**alpha-Linolenic acid**

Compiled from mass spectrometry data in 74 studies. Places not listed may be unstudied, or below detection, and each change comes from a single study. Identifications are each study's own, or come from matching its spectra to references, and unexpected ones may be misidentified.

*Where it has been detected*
blood plasma (Homo sapiens)	13 studies
blood serum (Homo sapiens)	8 studies
feces (Homo sapiens)	5 studies
blood plasma (Mus musculus)	4 studies
blood serum (Canis lupus familiaris)	2 studies
blood (Homo sapiens)	2 studies
A375 cells (Homo sapiens)	2 studies
leaf (Lactuca sativa)	2 studies
heart (Mus musculus)	2 studies
liver (Mus musculus)	2 studies
bone marrow-derived macrophages (Mus musculus)	2 studies
feces (Mus musculus)	2 studies
feces (microbial community with Homo sapiens)	2 studies
shoot (Arabidopsis thaliana)	1 study
mother bulb (Corydalis yanhusuo)	1 study
son bulb (Corydalis yanhusuo)	1 study
head (Drosophila melanogaster)	1 study
keratinocytes (Homo sapiens)	1 study
pancreatic cyst fluid (Homo sapiens)	1 study
fibroblasts (Homo sapiens)	1 study
muscle (Homo sapiens)	1 study
breast milk (Homo sapiens)	1 study
cerebrospinal fluid (Homo sapiens)	1 study
saliva (Homo sapiens)	1 study
thyroid (Homo sapiens)	1 study
amniotic fluid (Homo sapiens)	1 study
colorectal tumor (Homo sapiens)	1 study
A375-VR cells (Homo sapiens)	1 study
red blood cells (Homo sapiens)	1 study
embryo (Hordeum vulgare)	1 study
seed (Lens culinaris)	1 study
RAW264.7 cells (Mus musculus)	1 study
kidney cortex (Mus musculus)	1 study
red blood cells (Mus musculus)	1 study
duodenum (Mus musculus)	1 study
brain (Mus musculus)	1 study
blood CD8+ T cells (Mus musculus)	1 study
spleen and lymph node CD8+ T cells (Mus musculus)	1 study
peripheral blood mononuclear cells (Mus musculus)	1 study
spleen macrophages (Mus musculus)	1 study
liver macrophages (Mus musculus)	1 study
MC38 tumor (Mus musculus)	1 study
feces (Mus musculus with Limosilactobacillus reuteri)	1 study
spleen (Mus musculus)	1 study
bone marrow-derived macrophages (Mus musculus with Escherichia coli)	1 study
blood serum (Mus musculus)	1 study
cecal contents (Mus musculus)	1 study
colon (Mus musculus)	1 study
leaf (Oryza sativa)	1 study
leaf (Populus tremula x Populus tremuloides)	1 study
amniotic fluid (Rattus norvegicus)	1 study
cerebral cortex (Rattus norvegicus)	1 study
leaf (Sisymbrium officinale)	1 study
ovary (Solanum lycopersicum)	1 study
root (Thesium chinense)	1 study
haustorium (Thesium chinense)	1 study

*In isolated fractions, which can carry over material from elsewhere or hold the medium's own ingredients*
BeWo cells, culture medium (Homo sapiens)	1 study
breast milk, fat fraction (Homo sapiens)	1 study
breast milk, skim fraction (Homo sapiens)	1 study
endothelial cells, extracellular vesicles (Mus musculus)	1 study

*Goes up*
human A375 melanoma cells | vemurafenib-resistant vs parental | 3.1x (n=4)
serum of male student race walkers | immediately after race walking vs before exercise | 1.7x (n=19)
serum of male student race-walking athletes | immediately after race walk vs before race walk | 2.6x (n=19)
stool of healthy adult volunteers | vegan diet vs omnivore diet | 2.1x (n=8)
feces of infants and young children | age 2 months vs birth | 4.6x (n=40)
feces of infants and young children | age 6 months vs birth | 4x (n=40)
feces of infants and young children | age 24 months vs birth | 3.4x (n=40)
whole third instar Duponchelia fovealis caterpillars | surviving consortium-inoculated vs control caterpillars | quantified only in Consortium survivors (n=3)
thioglycollate-elicited peritoneal macrophages of male mice | Ldlr knockout vs wild type, both on normal diet | 1.7x (n=9)
thioglycollate-elicited peritoneal macrophages of male mice | Ldlr knockout vs wild type, both on high cholesterol/high fat diet | 1.8x (n=9)
seeds of Lens culinaris cv. Anicia | early imbibition at 25°C (12 h) vs dry seeds | 3.3x (n=3)
seeds of Lens culinaris cv. Anicia | early imbibition at 30°C (8 h) vs dry seeds | 2.3x (n=3)
spleen of aged C57BL/6 mice | Berkeley sickle cell disease model vs wild type | 1.7x (n=8)
spleen of aged C57BL/6 mice | HbbTh3/+ beta-thalassemia model vs wild type | 1.7x (n=9)

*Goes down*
EDTA blood samples from adolescents | 270 min into clamp vs baseline, in controls | 3.4x (n=6)
EDTA blood samples from adolescents | 270 min into clamp vs baseline, in PCOS | 3.5x (n=18)
EDTA blood samples from adolescents | 120 min after oral glucose load vs fasting, in PCOS | 2x (n=13)
blood plasma of adult humans | convalescent COVID-19 with sustained antibodies vs healthy | 1.6x (n=17)
blood plasma of adult humans | convalescent COVID-19 with rapidly faded antibodies vs healthy | 1.5x (n=30)
blood plasma of male F344 Pirc rats | EPA-FFA vs control diet | 3.5x (n=7)
blood plasma of male F344 Pirc rats | low-dose TP-252 vs control diet | 2.1x (n=7)
blood plasma of male F344 Pirc rats | high-dose TP-252 vs control diet | 4.2x (n=7)
blood plasma of male F344 Pirc rats | high-dose TP-252 plus naproxen vs control diet | 4.1x (n=7)
human stool samples | Crohn's disease vs non-IBD controls | 2x (n=56)
human stool samples | ulcerative colitis vs non-IBD controls | 2.4x (n=56)
shoots of 2-week-old Arabidopsis thaliana Col plants grown under high CO2 | 12 h vs 2 min after shift from high CO2 to ambient air, cytGLYK line | 1.8x (n=3)
son bulbs of field-grown Corydalis yanhusuo | maturity period vs expansion period | 1.8x (n=3)